## LOC_Os03g18180 (Os03g0292800 protein), Oryza sativa [Q10MW8]

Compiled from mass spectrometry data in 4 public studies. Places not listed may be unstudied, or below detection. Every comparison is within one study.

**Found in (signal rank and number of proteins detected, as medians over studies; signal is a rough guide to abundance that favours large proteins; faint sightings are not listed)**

  cultured cells  no. 560 of 1900 (1 study)
  shoot  no. 1200 of 4300 (1 study)
  shoot (Oryza sativa with Rhizoctonia solani)  no. 1200 of 4300 (1 study)
  leaf  no. 1200 of 4500 (2 studies, 460 to 2000)